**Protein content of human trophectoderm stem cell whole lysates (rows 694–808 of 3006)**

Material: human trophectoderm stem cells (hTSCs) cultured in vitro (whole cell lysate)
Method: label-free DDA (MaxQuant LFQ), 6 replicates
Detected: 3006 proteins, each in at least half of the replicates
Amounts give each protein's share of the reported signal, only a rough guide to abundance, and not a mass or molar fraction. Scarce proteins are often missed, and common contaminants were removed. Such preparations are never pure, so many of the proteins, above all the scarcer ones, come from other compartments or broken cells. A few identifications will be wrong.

{"rank": 694, "gene": "DECR1", "protein_name": "2,4-dienoyl-CoA reductase [(3E)-enoyl-CoA-producing], mitochondrial", "amount (ppm)": 180, "found_in": "6/6", "known_location": "mitochondrion"}
{"rank": 695, "gene": "MCM2", "protein_name": "DNA replication licensing factor MCM2", "amount (ppm)": 180, "found_in": "6/6", "known_location": "nucleus and chromosome"}
{"rank": 696, "gene": "IFI16", "protein_name": "Gamma-interferon-inducible protein 16", "amount (ppm)": 180, "found_in": "6/6", "known_location": "nucleus and cytoplasm"}
{"rank": 697, "gene": "RNPEP", "protein_name": "Aminopeptidase B", "amount (ppm)": 180, "found_in": "6/6", "known_location": "secreted"}
{"rank": 698, "gene": "SLC1A5", "protein_name": "Neutral amino acid transporter B(0)", "amount (ppm)": 180, "found_in": "6/6", "known_location": "cell membrane and melanosome"}
{"rank": 699, "gene": "PNP", "protein_name": "Purine nucleoside phosphorylase", "amount (ppm)": 180, "found_in": "6/6", "known_location": "cytoplasm"}
{"rank": 700, "gene": "ACBD3", "protein_name": "Golgi resident protein GCP60", "amount (ppm)": 180, "found_in": "6/6", "known_location": "Golgi and mitochondrion"}
{"rank": 701, "gene": "RANGAP1", "protein_name": "Ran GTPase-activating protein 1", "amount (ppm)": 180, "found_in": "6/6", "known_location": "cytoplasm and nucleus"}
{"rank": 702, "gene": "EIF1/EIF1B", "protein_name": "Eukaryotic translation initiation factor 1", "amount (ppm)": 180, "found_in": "6/6", "known_location": "cytoplasm"}
{"rank": 703, "gene": "TNKS1BP1", "protein_name": "182 kDa tankyrase-1-binding protein", "amount (ppm)": 180, "found_in": "6/6", "known_location": "nucleus and cytoplasm"}
{"rank": 704, "gene": "IGF2R", "protein_name": "Cation-independent mannose-6-phosphate receptor", "amount (ppm)": 180, "found_in": "6/6", "known_location": "Golgi and endosome membrane"}
{"rank": 705, "gene": "YME1L1", "protein_name": "ATP-dependent zinc metalloprotease YME1L1", "amount (ppm)": 180, "found_in": "5/6", "known_location": "mitochondrion"}
{"rank": 706, "gene": "LPP", "protein_name": "Lipoma-preferred partner", "amount (ppm)": 180, "found_in": "6/6", "known_location": "nucleus and cytoplasm"}
{"rank": 707, "gene": "PSME2", "protein_name": "Proteasome activator complex subunit 2", "amount (ppm)": 180, "found_in": "6/6", "known_location": ""}
{"rank": 708, "gene": "NUCB1", "protein_name": "Nucleobindin-1", "amount (ppm)": 180, "found_in": "6/6", "known_location": "Golgi and cytoplasm"}
{"rank": 709, "gene": "BAG3", "protein_name": "BAG family molecular chaperone regulator 3", "amount (ppm)": 180, "found_in": "6/6", "known_location": "nucleus and cytoplasm"}
{"rank": 710, "gene": "MCM7", "protein_name": "DNA replication licensing factor MCM7", "amount (ppm)": 180, "found_in": "6/6", "known_location": "nucleus and chromosome"}
{"rank": 711, "gene": "CAST", "protein_name": "Calpastatin", "amount (ppm)": 180, "found_in": "6/6", "known_location": ""}
{"rank": 712, "gene": "OTUB1", "protein_name": "Ubiquitin thioesterase OTUB1", "amount (ppm)": 180, "found_in": "6/6", "known_location": "cytoplasm"}
{"rank": 713, "gene": "GART", "protein_name": "Trifunctional purine biosynthetic protein adenosine-3", "amount (ppm)": 180, "found_in": "6/6", "known_location": ""}
{"rank": 714, "gene": "SCFD1", "protein_name": "Sec1 family domain-containing protein 1", "amount (ppm)": 180, "found_in": "6/6", "known_location": "cytoplasm and endoplasmic reticulum"}
{"rank": 715, "gene": "SUPT16H", "protein_name": "FACT complex subunit SPT16", "amount (ppm)": 170, "found_in": "6/6", "known_location": "nucleus and chromosome"}
{"rank": 716, "gene": "TRIP11", "protein_name": "Thyroid receptor-interacting protein 11", "amount (ppm)": 170, "found_in": "5/6", "known_location": "Golgi and cytoplasm"}
{"rank": 717, "gene": "EPHA2", "protein_name": "Ephrin type-A receptor 2", "amount (ppm)": 170, "found_in": "6/6", "known_location": "cell membrane and cell projection"}
{"rank": 718, "gene": "FLOT1", "protein_name": "Flotillin-1", "amount (ppm)": 170, "found_in": "6/6", "known_location": "cell membrane and endosome"}
{"rank": 719, "gene": "GOT1", "protein_name": "Aspartate aminotransferase, cytoplasmic", "amount (ppm)": 170, "found_in": "6/6", "known_location": "cytoplasm"}
{"rank": 720, "gene": "COLGALT1", "protein_name": "Procollagen galactosyltransferase 1", "amount (ppm)": 170, "found_in": "6/6", "known_location": "endoplasmic reticulum"}
{"rank": 721, "gene": "SMAP", "protein_name": "Small acidic protein", "amount (ppm)": 170, "found_in": "6/6", "known_location": ""}
{"rank": 722, "gene": "SRSF3", "protein_name": "Serine/arginine-rich splicing factor 3", "amount (ppm)": 170, "found_in": "6/6", "known_location": "nucleus and cytoplasm"}
{"rank": 723, "gene": "MTCH2", "protein_name": "Mitochondrial carrier homolog 2", "amount (ppm)": 170, "found_in": "6/6", "known_location": "mitochondrion"}
{"rank": 724, "gene": "AHNAK2", "protein_name": "Protein AHNAK2", "amount (ppm)": 170, "found_in": "6/6", "known_location": "nucleus"}
{"rank": 725, "gene": "ILK", "protein_name": "Scaffold protein ILK", "amount (ppm)": 170, "found_in": "6/6", "known_location": "cell junction and focal adhesion"}
{"rank": 726, "gene": "OAT", "protein_name": "Ornithine aminotransferase, mitochondrial", "amount (ppm)": 170, "found_in": "6/6", "known_location": "mitochondrion"}
{"rank": 727, "gene": "COL6A2", "protein_name": "Collagen alpha-2(VI) chain", "amount (ppm)": 170, "found_in": "6/6", "known_location": "secreted and extracellular space"}
{"rank": 728, "gene": "UAP1", "protein_name": "UDP-N-acetylhexosamine pyrophosphorylase", "amount (ppm)": 170, "found_in": "6/6", "known_location": "cytoplasm and cytosol"}
{"rank": 729, "gene": "TXLNA", "protein_name": "Alpha-taxilin", "amount (ppm)": 170, "found_in": "6/6", "known_location": ""}
{"rank": 730, "gene": "ECHS1", "protein_name": "Enoyl-CoA hydratase, mitochondrial", "amount (ppm)": 170, "found_in": "6/6", "known_location": "mitochondrion"}
{"rank": 731, "gene": "PITRM1", "protein_name": "Presequence protease, mitochondrial", "amount (ppm)": 170, "found_in": "6/6", "known_location": "mitochondrion"}
{"rank": 732, "gene": "PRPF19", "protein_name": "Pre-mRNA-processing factor 19", "amount (ppm)": 170, "found_in": "6/6", "known_location": "nucleus and nucleoplasm"}
{"rank": 733, "gene": "RBM8A", "protein_name": "RNA-binding protein 8A", "amount (ppm)": 170, "found_in": "6/6", "known_location": "nucleus and cytoplasm"}
{"rank": 734, "gene": "NUDT5", "protein_name": "ADP-sugar pyrophosphatase", "amount (ppm)": 170, "found_in": "6/6", "known_location": "nucleus"}
{"rank": 735, "gene": "SNRPD1", "protein_name": "Small nuclear ribonucleoprotein Sm D1", "amount (ppm)": 170, "found_in": "6/6", "known_location": "cytoplasm and cytosol"}
{"rank": 736, "gene": "TJP1", "protein_name": "Tight junction protein 1", "amount (ppm)": 170, "found_in": "6/6", "known_location": "cell membrane and cell junction"}
{"rank": 737, "gene": "EIF2A", "protein_name": "Eukaryotic translation initiation factor 2A", "amount (ppm)": 170, "found_in": "6/6", "known_location": ""}
{"rank": 738, "gene": "MOGS", "protein_name": "Mannosyl-oligosaccharide glucosidase", "amount (ppm)": 170, "found_in": "6/6", "known_location": "endoplasmic reticulum"}
{"rank": 739, "gene": "PSMA2", "protein_name": "Proteasome subunit alpha type-2", "amount (ppm)": 170, "found_in": "6/6", "known_location": "cytoplasm and nucleus"}
{"rank": 740, "gene": "ABCF1", "protein_name": "ATP-binding cassette sub-family F member 1", "amount (ppm)": 170, "found_in": "6/6", "known_location": "cytoplasm and nucleus"}
{"rank": 741, "gene": "ACSL3", "protein_name": "Fatty acid CoA ligase Acsl3", "amount (ppm)": 170, "found_in": "6/6", "known_location": "mitochondrion and peroxisome"}
{"rank": 742, "gene": "MLEC", "protein_name": "Malectin", "amount (ppm)": 170, "found_in": "5/6", "known_location": "endoplasmic reticulum"}
{"rank": 743, "gene": "PGLS", "protein_name": "6-phosphogluconolactonase", "amount (ppm)": 170, "found_in": "6/6", "known_location": "cytoplasm"}
{"rank": 744, "gene": "GFPT2", "protein_name": "Glutamine--fructose-6-phosphate aminotransferase [isomerizing] 2", "amount (ppm)": 160, "found_in": "6/6", "known_location": ""}
{"rank": 745, "gene": "EIF3J", "protein_name": "Eukaryotic translation initiation factor 3 subunit J", "amount (ppm)": 160, "found_in": "6/6", "known_location": "cytoplasm"}
{"rank": 746, "gene": "SSRP1", "protein_name": "FACT complex subunit SSRP1", "amount (ppm)": 160, "found_in": "6/6", "known_location": "nucleus and nucleolus"}
{"rank": 747, "gene": "ITGA5", "protein_name": "Integrin alpha-5", "amount (ppm)": 160, "found_in": "6/6", "known_location": "cell membrane and cell junction"}
{"rank": 748, "gene": "GLO1", "protein_name": "Lactoylglutathione lyase", "amount (ppm)": 160, "found_in": "6/6", "known_location": ""}
{"rank": 749, "gene": "ITGAV", "protein_name": "Integrin alpha-V", "amount (ppm)": 160, "found_in": "6/6", "known_location": "cell membrane and cell junction"}
{"rank": 750, "gene": "CORO1B", "protein_name": "Coronin-1B", "amount (ppm)": 160, "found_in": "6/6", "known_location": "cytoplasm and cytoskeleton"}
{"rank": 751, "gene": "PITPNB", "protein_name": "Phosphatidylinositol transfer protein beta isoform", "amount (ppm)": 160, "found_in": "6/6", "known_location": "Golgi and endoplasmic reticulum"}
{"rank": 752, "gene": "SRPRB", "protein_name": "Signal recognition particle receptor subunit beta", "amount (ppm)": 160, "found_in": "6/6", "known_location": "endoplasmic reticulum"}
{"rank": 753, "gene": "TMEM165", "protein_name": "Putative divalent cation/proton antiporter TMEM165", "amount (ppm)": 160, "found_in": "6/6", "known_location": "Golgi"}
{"rank": 754, "gene": "AIMP1", "protein_name": "Aminoacyl tRNA synthase complex-interacting multifunctional protein 1", "amount (ppm)": 160, "found_in": "6/6", "known_location": "nucleus and cytoplasm"}
{"rank": 755, "gene": "PICALM", "protein_name": "Phosphatidylinositol-binding clathrin assembly protein", "amount (ppm)": 160, "found_in": "6/6", "known_location": "cell membrane and membrane"}
{"rank": 756, "gene": "ATP5F1C", "protein_name": "ATP synthase F(1) complex subunit gamma, mitochondrial", "amount (ppm)": 160, "found_in": "6/6", "known_location": "mitochondrion"}
{"rank": 757, "gene": "SNRPD2", "protein_name": "Small nuclear ribonucleoprotein Sm D2", "amount (ppm)": 160, "found_in": "6/6", "known_location": "cytoplasm and cytosol"}
{"rank": 758, "gene": "PRRC2C", "protein_name": "Protein PRRC2C", "amount (ppm)": 160, "found_in": "6/6", "known_location": "cytoplasm and stress granule"}
{"rank": 759, "gene": "SRPRA", "protein_name": "Signal recognition particle receptor subunit alpha", "amount (ppm)": 160, "found_in": "6/6", "known_location": "endoplasmic reticulum"}
{"rank": 760, "gene": "PSMB4", "protein_name": "Proteasome subunit beta type-4", "amount (ppm)": 160, "found_in": "6/6", "known_location": "cytoplasm and nucleus"}
{"rank": 761, "gene": "RECQL", "protein_name": "ATP-dependent DNA helicase Q1", "amount (ppm)": 160, "found_in": "6/6", "known_location": "nucleus"}
{"rank": 762, "gene": "PSMD4", "protein_name": "26S proteasome non-ATPase regulatory subunit 4", "amount (ppm)": 160, "found_in": "6/6", "known_location": ""}
{"rank": 763, "gene": "RAD23B", "protein_name": "UV excision repair protein RAD23 homolog B", "amount (ppm)": 160, "found_in": "6/6", "known_location": "nucleus and cytoplasm"}
{"rank": 764, "gene": "ATP6V1B2", "protein_name": "V-type proton ATPase subunit B, brain isoform", "amount (ppm)": 160, "found_in": "6/6", "known_location": "apical cell membrane and melanosome"}
{"rank": 765, "gene": "EMD", "protein_name": "Emerin", "amount (ppm)": 160, "found_in": "6/6", "known_location": "nucleus"}
{"rank": 766, "gene": "SUCLG2", "protein_name": "Succinate--CoA ligase [GDP-forming] subunit beta, mitochondrial", "amount (ppm)": 160, "found_in": "6/6", "known_location": "mitochondrion"}
{"rank": 767, "gene": "SF3A3", "protein_name": "Splicing factor 3A subunit 3", "amount (ppm)": 160, "found_in": "6/6", "known_location": "nucleus"}
{"rank": 768, "gene": "LETM1", "protein_name": "Mitochondrial proton/calcium exchanger protein", "amount (ppm)": 160, "found_in": "6/6", "known_location": "mitochondrion"}
{"rank": 769, "gene": "HNRNPA1/HNRNPA1L2/HNRNPA1L3", "protein_name": "Heterogeneous nuclear ribonucleoprotein A1", "amount (ppm)": 160, "found_in": "6/6", "known_location": "nucleus and cytoplasm"}
{"rank": 770, "gene": "SAR1A", "protein_name": "Small COPII coat GTPase SAR1A", "amount (ppm)": 160, "found_in": "6/6", "known_location": "endoplasmic reticulum and Golgi"}
{"rank": 771, "gene": "CORO1C", "protein_name": "Coronin-1C", "amount (ppm)": 160, "found_in": "6/6", "known_location": "cell membrane and cell projection"}
{"rank": 772, "gene": "COPE", "protein_name": "Coatomer subunit epsilon", "amount (ppm)": 160, "found_in": "6/6", "known_location": "cytoplasm and Golgi"}
{"rank": 773, "gene": "AP3B1", "protein_name": "AP-3 complex subunit beta-1", "amount (ppm)": 160, "found_in": "6/6", "known_location": "cytoplasmic vesicle and clathrin-coated vesicle membrane"}
{"rank": 774, "gene": "TMED9", "protein_name": "Transmembrane emp24 domain-containing protein 9", "amount (ppm)": 160, "found_in": "6/6", "known_location": "endoplasmic reticulum and Golgi"}
{"rank": 775, "gene": "COL3A1", "protein_name": "Collagen alpha-1(III) chain", "amount (ppm)": 160, "found_in": "6/6", "known_location": "secreted and extracellular space"}
{"rank": 776, "gene": "MAN2A1", "protein_name": "Alpha-mannosidase 2", "amount (ppm)": 160, "found_in": "6/6", "known_location": "Golgi"}
{"rank": 777, "gene": "API5", "protein_name": "Apoptosis inhibitor 5", "amount (ppm)": 160, "found_in": "6/6", "known_location": "nucleus and cytoplasm"}
{"rank": 778, "gene": "HMGCS1", "protein_name": "Hydroxymethylglutaryl-CoA synthase, cytoplasmic", "amount (ppm)": 160, "found_in": "6/6", "known_location": "cytoplasm"}
{"rank": 779, "gene": "PRR14L", "protein_name": "Protein PRR14L", "amount (ppm)": 160, "found_in": "5/6", "known_location": ""}
{"rank": 780, "gene": "ALDH9A1", "protein_name": "4-trimethylaminobutyraldehyde dehydrogenase", "amount (ppm)": 160, "found_in": "6/6", "known_location": "cytoplasm and cytosol"}
{"rank": 781, "gene": "ERLIN2", "protein_name": "Erlin-2", "amount (ppm)": 160, "found_in": "6/6", "known_location": "endoplasmic reticulum"}
{"rank": 782, "gene": "DNAJA1", "protein_name": "DnaJ homolog subfamily A member 1", "amount (ppm)": 160, "found_in": "6/6", "known_location": "membrane and cytoplasm"}
{"rank": 783, "gene": "GMPS", "protein_name": "GMP synthase [glutamine-hydrolyzing]", "amount (ppm)": 160, "found_in": "6/6", "known_location": "cytoplasm and cytosol"}
{"rank": 784, "gene": "ZC3HAV1", "protein_name": "Zinc finger CCCH-type antiviral protein 1", "amount (ppm)": 160, "found_in": "6/6", "known_location": "cytoplasm and nucleus"}
{"rank": 785, "gene": "RALY", "protein_name": "RNA-binding protein Raly", "amount (ppm)": 160, "found_in": "6/6", "known_location": "nucleus"}
{"rank": 786, "gene": "SCARB2", "protein_name": "Lysosome membrane protein 2", "amount (ppm)": 150, "found_in": "6/6", "known_location": "lysosome"}
{"rank": 787, "gene": "RER1", "protein_name": "Protein RER1", "amount (ppm)": 150, "found_in": "5/6", "known_location": "Golgi"}
{"rank": 788, "gene": "NAP1L4", "protein_name": "Nucleosome assembly protein 1-like 4", "amount (ppm)": 150, "found_in": "6/6", "known_location": "nucleus and cytoplasm"}
{"rank": 789, "gene": "FLII", "protein_name": "Protein flightless-1 homolog", "amount (ppm)": 150, "found_in": "6/6", "known_location": "nucleus and cytoplasm"}
{"rank": 790, "gene": "LUZP1", "protein_name": "Leucine zipper protein 1", "amount (ppm)": 150, "found_in": "6/6", "known_location": "cytoplasm and cytoskeleton"}
{"rank": 791, "gene": "ANXA7", "protein_name": "Annexin A7", "amount (ppm)": 150, "found_in": "6/6", "known_location": ""}
{"rank": 792, "gene": "AHSA1", "protein_name": "Activator of 90 kDa heat shock protein ATPase homolog 1", "amount (ppm)": 150, "found_in": "6/6", "known_location": "cytoplasm and cytosol"}
{"rank": 793, "gene": "DBNL", "protein_name": "Drebrin-like protein", "amount (ppm)": 150, "found_in": "6/6", "known_location": "cytoplasm and cytoskeleton"}
{"rank": 794, "gene": "UQCRC1", "protein_name": "Cytochrome b-c1 complex subunit 1, mitochondrial", "amount (ppm)": 150, "found_in": "6/6", "known_location": "mitochondrion"}
{"rank": 795, "gene": "NCLN", "protein_name": "BOS complex subunit NCLN", "amount (ppm)": 150, "found_in": "6/6", "known_location": "endoplasmic reticulum"}
{"rank": 796, "gene": "EDF1", "protein_name": "Endothelial differentiation-related factor 1", "amount (ppm)": 150, "found_in": "5/6", "known_location": "cytoplasm and nucleus"}
{"rank": 797, "gene": "BZW1", "protein_name": "eIF5-mimic protein 2", "amount (ppm)": 150, "found_in": "6/6", "known_location": ""}
{"rank": 798, "gene": "PGRMC1", "protein_name": "Membrane-associated progesterone receptor component 1", "amount (ppm)": 150, "found_in": "6/6", "known_location": "microsome membrane and smooth endoplasmic reticulum membrane"}
{"rank": 799, "gene": "DPP3", "protein_name": "Dipeptidyl peptidase 3", "amount (ppm)": 150, "found_in": "6/6", "known_location": "cytoplasm and cytosol"}
{"rank": 800, "gene": "BAX", "protein_name": "Apoptosis regulator BAX", "amount (ppm)": 150, "found_in": "6/6", "known_location": "mitochondrion and cytoplasm"}
{"rank": 801, "gene": "LGALS3", "protein_name": "Galectin-3", "amount (ppm)": 150, "found_in": "6/6", "known_location": "cytoplasm and nucleus"}
{"rank": 802, "gene": "NUCB2", "protein_name": "Nucleobindin-2", "amount (ppm)": 150, "found_in": "6/6", "known_location": "Golgi and membrane"}
{"rank": 803, "gene": "PFKM", "protein_name": "ATP-dependent 6-phosphofructokinase, muscle type", "amount (ppm)": 150, "found_in": "6/6", "known_location": "cytoplasm"}
{"rank": 804, "gene": "DNAJB11", "protein_name": "DnaJ homolog subfamily B member 11", "amount (ppm)": 150, "found_in": "6/6", "known_location": "endoplasmic reticulum"}
{"rank": 805, "gene": "SNRPA", "protein_name": "U1 small nuclear ribonucleoprotein A", "amount (ppm)": 150, "found_in": "6/6", "known_location": "nucleus"}
{"rank": 806, "gene": "RSL1D1", "protein_name": "Ribosomal L1 domain-containing protein 1", "amount (ppm)": 150, "found_in": "6/6", "known_location": "nucleus and nucleolus"}
{"rank": 807, "gene": "CTNNB1", "protein_name": "Catenin beta-1", "amount (ppm)": 150, "found_in": "6/6", "known_location": "cytoplasm and nucleus"}
{"rank": 808, "gene": "IDH2", "protein_name": "Isocitrate dehydrogenase [NADP], mitochondrial", "amount (ppm)": 150, "found_in": "6/6", "known_location": "mitochondrion"}